## rgrb – RPE-retinal G protein-coupled receptor in Danio rerio

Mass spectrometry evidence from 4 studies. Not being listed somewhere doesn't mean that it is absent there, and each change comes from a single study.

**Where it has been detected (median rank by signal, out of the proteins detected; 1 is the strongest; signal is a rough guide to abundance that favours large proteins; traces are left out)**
larva  no. 1200 of 6000 (1 study)
eye  no. 670 of 1700 (2 studies, 360 to 980)
liver  no. 2200 of 5200 (1 study)